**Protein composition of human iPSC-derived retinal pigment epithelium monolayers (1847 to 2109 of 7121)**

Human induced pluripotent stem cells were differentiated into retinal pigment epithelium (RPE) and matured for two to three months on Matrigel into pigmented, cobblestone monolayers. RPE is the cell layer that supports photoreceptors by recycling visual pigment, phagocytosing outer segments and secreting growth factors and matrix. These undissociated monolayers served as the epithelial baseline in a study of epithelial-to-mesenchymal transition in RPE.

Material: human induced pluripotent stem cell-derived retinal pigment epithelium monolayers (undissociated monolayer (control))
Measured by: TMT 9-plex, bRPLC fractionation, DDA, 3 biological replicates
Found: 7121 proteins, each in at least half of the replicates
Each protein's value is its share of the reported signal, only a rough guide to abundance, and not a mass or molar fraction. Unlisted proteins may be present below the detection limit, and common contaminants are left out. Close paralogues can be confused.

Rank,Gene,Name,Amount (%)
1847,LNPK,Endoplasmic reticulum junction formation protein lunapark,0.013
1848,ATRX,Transcriptional regulator ATRX,0.013
1849,MMS19,MMS19 nucleotide excision repair protein homolog,0.013
1850,RPL32,Large ribosomal subunit protein eL32,0.013
1851,NPTN,Neuroplastin,0.013
1852,LACTB2,Endoribonuclease LACTB2,0.013
1853,EIF4H,Eukaryotic translation initiation factor 4H,0.013
1854,EIF2B3,Translation initiation factor eIF2B subunit gamma,0.013
1855,ADK,Adenosine kinase,0.013
1856,PMPCA,Mitochondrial-processing peptidase subunit alpha,0.013
1857,ABHD14B,Putative protein-lysine deacylase ABHD14B,0.013
1858,KIFBP,KIF-binding protein,0.013
1859,RPS6KA3,Ribosomal protein S6 kinase alpha-3,0.013
1860,SEPTIN8,Septin-8,0.013
1861,MAP7D1,MAP7 domain-containing protein 1,0.013
1862,TMEM205,Transmembrane protein 205,0.013
1863,TARDBP,TAR DNA-binding protein 43,0.013
1864,ABCF2,ATP-binding cassette sub-family F member 2,0.013
1865,TWF2,Twinfilin-2,0.013
1866,NDUFA5,NADH dehydrogenase [ubiquinone] 1 alpha subcomplex subunit 5,0.013
1867,RCC1,Regulator of chromosome condensation,0.013
1868,TOLLIP,Toll-interacting protein,0.013
1869,TRIP11,Thyroid receptor-interacting protein 11,0.013
1870,MYG1,MYG1 exonuclease,0.013
1871,RBM28,RNA-binding protein 28,0.013
1872,ISOC1,Isochorismatase domain-containing protein 1,0.013
1873,LNPEP,Leucyl-cystinyl aminopeptidase,0.013
1874,RANBP1,Ran-specific GTPase-activating protein,0.013
1875,ARF5,ADP-ribosylation factor 5,0.013
1876,SLC7A8,Large neutral amino acids transporter small subunit 2,0.013
1877,BZW2,eIF5-mimic protein 1,0.013
1878,TMX1,Thioredoxin-related transmembrane protein 1,0.013
1879,LIPA,Lysosomal acid lipase/cholesteryl ester hydrolase,0.013
1880,FKBP8,Peptidyl-prolyl cis-trans isomerase FKBP8,0.013
1881,RRAGA,Ras-related GTP-binding protein A,0.013
1882,CD2AP,CD2-associated protein,0.013
1883,FADS2,Acyl-CoA 6-desaturase,0.013
1884,FDXR,"NADPH:adrenodoxin oxidoreductase, mitochondrial",0.013
1885,CYC1,"Cytochrome c1, heme protein, mitochondrial",0.013
1886,PARP4,Protein mono-ADP-ribosyltransferase PARP4,0.013
1887,CBR4,3-oxoacyl-[acyl-carrier-protein] reductase,0.013
1888,TIMM9,Mitochondrial import inner membrane translocase subunit Tim9,0.013
1889,CC2D1B,Coiled-coil and C2 domain-containing protein 1B,0.013
1890,ACAT2,"Acetyl-CoA acetyltransferase, cytosolic",0.012
1891,PRKAG1,5'-AMP-activated protein kinase subunit gamma-1,0.012
1892,SNX9,Sorting nexin-9,0.012
1893,CPPED1,Serine/threonine-protein phosphatase CPPED1,0.012
1894,NT5C2,Cytosolic purine 5'-nucleotidase,0.012
1895,NHLRC3,NHL repeat-containing protein 3,0.012
1896,EIF2AK2,"Interferon-induced, double-stranded RNA-activated protein kinase",0.012
1897,SLC2A13,Proton myo-inositol cotransporter,0.012
1898,DUSP3,Dual specificity protein phosphatase 3,0.012
1899,MGST1,Microsomal glutathione S-transferase 1,0.012
1900,CTNNBL1,Beta-catenin-like protein 1,0.012
1901,DCLK1,Serine/threonine-protein kinase DCLK1,0.012
1902,VTA1,Vacuolar protein sorting-associated protein VTA1 homolog,0.012
1903,ATG7,Ubiquitin-like modifier-activating enzyme ATG7,0.012
1904,CAB39,Calcium-binding protein 39,0.012
1905,STX12,Syntaxin-12,0.012
1906,SCAMP3,Secretory carrier-associated membrane protein 3,0.012
1907,EPM2AIP1,EPM2A-interacting protein 1,0.012
1908,MYBBP1A,Myb-binding protein 1A,0.012
1909,CLN5,Bis(monoacylglycero)phosphate synthase CLN5,0.012
1910,TIPRL,TIP41-like protein,0.012
1911,ICAM1,Intercellular adhesion molecule 1,0.012
1912,ATP5IF1,"ATPase inhibitor, mitochondrial",0.012
1913,SORT1,Sortilin,0.012
1914,DTYMK,Thymidylate kinase,0.012
1915,UNC13D,Protein unc-13 homolog D,0.012
1916,SMARCE1,SWI/SNF-related matrix-associated actin-dependent regulator of chromatin subfamily E member 1,0.012
1917,RRS1,Ribosome biogenesis regulatory protein homolog,0.012
1918,EXOC2,Exocyst complex component 2,0.012
1919,GAP43,Neuromodulin,0.012
1920,OGA,Protein O-GlcNAcase,0.012
1921,GCDH,"Glutaryl-CoA dehydrogenase, mitochondrial",0.012
1922,ARF6,ADP-ribosylation factor 6,0.012
1923,PODXL,Podocalyxin,0.012
1924,DENND10/DENND10P1,DENN domain-containing protein 10,0.012
1925,HTT,Huntingtin,0.012
1926,DHRS7,Dehydrogenase/reductase SDR family member 7,0.012
1927,SUN1,SUN domain-containing protein 1,0.012
1928,DPM1,Dolichol-phosphate mannosyltransferase subunit 1,0.012
1929,TBCB,Tubulin-folding cofactor B,0.012
1930,APLP2,Amyloid beta precursor like protein 2,0.012
1931,KIF2A,Kinesin-like protein KIF2A,0.012
1932,WASHC4,WASH complex subunit 4,0.012
1933,CARS2,"Probable cysteine--tRNA ligase, mitochondrial",0.012
1934,FUCA2,Plasma alpha-L-fucosidase,0.012
1935,COBLL1,Cordon-bleu protein-like 1,0.012
1936,ACP6,Lysophosphatidic acid phosphatase type 6,0.012
1937,MTX1,Metaxin-1,0.012
1938,USP39,Ubiquitin carboxyl-terminal hydrolase 39,0.012
1939,PARVA,Alpha-parvin,0.012
1940,SETD3,Actin-histidine N-methyltransferase,0.012
1941,FDFT1,Squalene synthase,0.012
1942,DAAM2,Disheveled-associated activator of morphogenesis 2,0.012
1943,CCDC124,Coiled-coil domain-containing protein 124,0.012
1944,VLDLR,Very low-density lipoprotein receptor,0.012
1945,TTLL12,Tubulin--tyrosine ligase-like protein 12,0.012
1946,MAT2B,Methionine adenosyltransferase 2 subunit beta,0.012
1947,ATP5F1E/ATP5F1EP2,"ATP synthase F(1) complex subunit epsilon, mitochondrial",0.012
1948,VPS29,Vacuolar protein sorting-associated protein 29,0.012
1949,PPP2R2A,Serine/threonine-protein phosphatase 2A 55 kDa regulatory subunit B alpha isoform,0.012
1950,SRPRB,Signal recognition particle receptor subunit beta,0.012
1951,EGFR,Epidermal growth factor receptor,0.012
1952,NARS2,Asparaginyl-tRNA synthetase,0.012
1953,TUBGCP2,Gamma-tubulin complex component 2,0.012
1954,SLC26A11,Sodium-independent sulfate anion transporter,0.012
1955,PTGIS,Prostacyclin synthase,0.012
1956,LAMA2,Laminin subunit alpha-2,0.012
1957,WASHC5,WASH complex subunit 5,0.012
1958,SLC2A3,"Solute carrier family 2, facilitated glucose transporter member 3",0.012
1959,SEC24A,Protein transport protein Sec24A,0.012
1960,SRR,Serine racemase,0.012
1961,KDSR,3-ketodihydrosphingosine reductase,0.012
1962,AP3M1,AP-3 complex subunit mu-1,0.012
1963,SAMHD1,Deoxynucleoside triphosphate triphosphohydrolase SAMHD1,0.012
1964,WNT5A,Protein Wnt-5a,0.012
1965,MRPS9,Small ribosomal subunit protein uS9m,0.012
1966,CA5B,"Carbonic anhydrase 5B, mitochondrial",0.012
1967,PLS1,Plastin-1,0.012
1968,LPCAT2,Lysophosphatidylcholine acyltransferase 2,0.012
1969,FAH,Fumarylacetoacetase,0.012
1970,RAD23B,UV excision repair protein RAD23 homolog B,0.012
1971,MAP2K3,Dual specificity mitogen-activated protein kinase kinase 3,0.012
1972,CAVIN1,Caveolae-associated protein 1,0.012
1973,PAFAH1B3,Platelet-activating factor acetylhydrolase IB subunit alpha1,0.012
1974,SEC61A1,Protein transport protein Sec61 subunit alpha isoform 1,0.012
1975,CLPX,"ATP-dependent clpX-like chaperone, mitochondrial",0.012
1976,ACOT11,Acyl-coenzyme A thioesterase 11,0.012
1977,SKP1,S-phase kinase-associated protein 1,0.012
1978,NME3,Nucleoside diphosphate kinase 3,0.012
1979,VPS26C,Vacuolar protein sorting-associated protein 26C,0.012
1980,CHID1,Chitinase domain-containing protein 1,0.012
1981,GRAMD4,GRAM domain-containing protein 4,0.012
1982,STK26,Serine/threonine-protein kinase 26,0.012
1983,PPP2R5D,Serine/threonine-protein phosphatase 2A 56 kDa regulatory subunit delta isoform,0.012
1984,ECI1,"Enoyl-CoA delta isomerase 1, mitochondrial",0.012
1985,RPL23A,Large ribosomal subunit protein uL23,0.012
1986,CD59,CD59 glycoprotein,0.012
1987,MICOS13,MICOS complex subunit MIC13,0.012
1988,ARFGAP1,ADP-ribosylation factor GTPase-activating protein 1,0.012
1989,ALG1,Chitobiosyldiphosphodolichol beta-mannosyltransferase,0.012
1990,GLA,Alpha-galactosidase A,0.012
1991,PPIG,Peptidyl-prolyl cis-trans isomerase G,0.012
1992,UMPS,Uridine 5'-monophosphate synthase,0.012
1993,CST3,Cystatin-C,0.012
1994,EML2,Echinoderm microtubule-associated protein-like 2,0.012
1995,FNBP1L,Formin-binding protein 1-like,0.012
1996,RBM26,RNA-binding protein 26,0.012
1997,RPS24,Small ribosomal subunit protein eS24,0.012
1998,ANKMY2,Ankyrin repeat and MYND domain-containing protein 2,0.012
1999,UROD,Uroporphyrinogen decarboxylase,0.012
2000,ANO10,Anoctamin-10,0.012
2001,VPS13A,Intermembrane lipid transfer protein VPS13A,0.012
2002,PRPSAP1,Phosphoribosyl pyrophosphate synthase-associated protein 1,0.012
2003,GALK1,Galactokinase,0.012
2004,ARHGEF1,Rho guanine nucleotide exchange factor 1,0.012
2005,TSN,Translin,0.012
2006,DDX27,Probable ATP-dependent RNA helicase DDX27,0.012
2007,SRSF5,Serine/arginine-rich splicing factor 5,0.012
2008,LRATD2,Protein LRATD2,0.012
2009,RAB6B,Ras-related protein Rab-6B,0.012
2010,PALM,Paralemmin-1,0.012
2011,PAK4,Serine/threonine-protein kinase PAK 4,0.012
2012,PXDN,Peroxidasin homolog,0.012
2013,MYO5C,Unconventional myosin-Vc,0.012
2014,G3BP2,Ras GTPase-activating protein-binding protein 2,0.012
2015,MICALL1,MICAL-like protein 1,0.012
2016,GMFB,Glia maturation factor beta,0.012
2017,LHPP,Phospholysine phosphohistidine inorganic pyrophosphate phosphatase,0.012
2018,TIMP2,Metalloproteinase inhibitor 2,0.012
2019,OPLAH,5-oxoprolinase,0.012
2020,ITPRID2,Protein ITPRID2,0.012
2021,RUFY2,RUN and FYVE domain-containing protein 2,0.012
2022,CSNK2A2,Casein kinase II subunit alpha',0.012
2023,GSDME,Gasdermin-E,0.012
2024,RPS20,Small ribosomal subunit protein uS10,0.012
2025,STK39,STE20/SPS1-related proline-alanine-rich protein kinase,0.012
2026,APPL1,DCC-interacting protein 13-alpha,0.012
2027,PRKCI,Protein kinase C iota type,0.012
2028,RAB32,Ras-related protein Rab-32,0.012
2029,DARS2,"Aspartate--tRNA ligase, mitochondrial",0.012
2030,HBS1L,HBS1-like protein,0.011
2031,MVK,Mevalonate kinase,0.011
2032,AARS2,"Alanine--tRNA ligase, mitochondrial",0.011
2033,PPME1,Protein phosphatase methylesterase 1,0.011
2034,RUFY3,Protein RUFY3,0.011
2035,TARS2,"Threonine--tRNA ligase, mitochondrial",0.011
2036,EDC4,Enhancer of mRNA-decapping protein 4,0.011
2037,NCAM2,Neural cell adhesion molecule 2,0.011
2038,HECTD1,E3 ubiquitin-protein ligase HECTD1,0.011
2039,AUH,"Methylglutaconyl-CoA hydratase, mitochondrial",0.011
2040,FTSJ3,pre-rRNA 2'-O-ribose RNA methyltransferase FTSJ3,0.011
2041,RABL3,Rab-like protein 3,0.011
2042,NTPCR,Cancer-related nucleoside-triphosphatase,0.011
2043,IFT122,Intraflagellar transport protein 122 homolog,0.011
2044,ACSS2,"Acetyl-coenzyme A synthetase, cytoplasmic",0.011
2045,TIMM13,Mitochondrial import inner membrane translocase subunit Tim13,0.011
2046,STXBP3,Syntaxin-binding protein 3,0.011
2047,MIX23,Protein MIX23,0.011
2048,SFXN3,Sideroflexin-3,0.011
2049,NES,Nestin,0.011
2050,EIF3K,Eukaryotic translation initiation factor 3 subunit K,0.011
2051,CNPY3,Protein canopy homolog 3,0.011
2052,SPG7,Mitochondrial inner membrane m-AAA protease component paraplegin,0.011
2053,SPATS2L,SPATS2-like protein,0.011
2054,TOMM34,Mitochondrial import receptor subunit TOM34,0.011
2055,NDUFA12,NADH dehydrogenase [ubiquinone] 1 alpha subcomplex subunit 12,0.011
2056,COX6C,Cytochrome c oxidase subunit 6C,0.011
2057,FHL2,Four and a half LIM domains protein 2,0.011
2058,HACD3,Very-long-chain (3R)-3-hydroxyacyl-CoA dehydratase 3,0.011
2059,CLTA,Clathrin light chain A,0.011
2060,SNAP29,Synaptosomal-associated protein 29,0.011
2061,RBM10,RNA-binding protein 10,0.011
2062,PRODH,"Proline dehydrogenase 1, mitochondrial",0.011
2063,SEPHS1,"Selenide, water dikinase 1",0.011
2064,ALCAM,CD166 antigen,0.011
2065,SPNS1,Protein spinster homolog 1,0.011
2066,NUCB2,Nucleobindin-2,0.011
2067,SEH1L,Nucleoporin SEH1,0.011
2068,COX5A,"Cytochrome c oxidase subunit 5A, mitochondrial",0.011
2069,SNX8,Sorting nexin-8,0.011
2070,ARHGAP5,Rho GTPase-activating protein 5,0.011
2071,PLOD3,Multifunctional procollagen lysine hydroxylase and glycosyltransferase LH3,0.011
2072,UBXN6,UBX domain-containing protein 6,0.011
2073,NUP62,Nuclear pore glycoprotein p62,0.011
2074,GAPVD1,GTPase-activating protein and VPS9 domain-containing protein 1,0.011
2075,NUP160,Nuclear pore complex protein Nup160,0.011
2076,PPM1B,Protein phosphatase 1B,0.011
2077,ZC3H14,Zinc finger CCCH domain-containing protein 14,0.011
2078,IK,Protein Red,0.011
2079,ABCB7,"Iron-sulfur clusters transporter ABCB7, mitochondrial",0.011
2080,RAB24,Ras-related protein Rab-24,0.011
2081,BUB3,Mitotic checkpoint protein BUB3,0.011
2082,DPYSL4,Dihydropyrimidinase-related protein 4,0.011
2083,DAP3,Small ribosomal subunit protein mS29,0.011
2084,CYRIB,CYFIP-related Rac1 interactor B,0.011
2085,SLC7A5,Large neutral amino acids transporter small subunit 1,0.011
2086,RPS23,Small ribosomal subunit protein uS12,0.011
2087,CHP1,Calcineurin B homologous protein 1,0.011
2088,ADSS1,Adenylosuccinate synthetase isozyme 1,0.011
2089,VPS4B,Vacuolar protein sorting-associated protein 4B,0.011
2090,TIMM50,Mitochondrial import inner membrane translocase subunit TIM50,0.011
2091,FDPS,Farnesyl pyrophosphate synthase,0.011
2092,VPS51,Vacuolar protein sorting-associated protein 51 homolog,0.011
2093,PLCB4,"1-phosphatidylinositol 4,5-bisphosphate phosphodiesterase beta-4",0.011
2094,LARP7,La-related protein 7,0.011
2095,ACOT13,Acyl-coenzyme A thioesterase 13,0.011
2096,NUP54,Nucleoporin p54,0.011
2097,BICD2,Protein bicaudal D homolog 2,0.011
2098,MGST3,"Glutathione S-transferase 3, mitochondrial",0.011
2099,DIP2B,Disco-interacting protein 2 homolog B,0.011
2100,BORCS5,BLOC-1-related complex subunit 5,0.011
2101,PROS1,Vitamin K-dependent protein S,0.011
2102,ELAC2,Zinc phosphodiesterase ELAC protein 2,0.011
2103,SLC16A1,Monocarboxylate transporter 1,0.011
2104,NOLC1,Nucleolar and coiled-body phosphoprotein 1,0.011
2105,MTMR12,Myotubularin-related protein 12,0.011
2106,EWSR1,RNA-binding protein EWS,0.011
2107,USP48,Ubiquitin carboxyl-terminal hydrolase 48,0.011
2108,DYNLT1,Dynein light chain Tctex-type 1,0.011
2109,PIK3C3,Phosphatidylinositol 3-kinase catalytic subunit type 3,0.011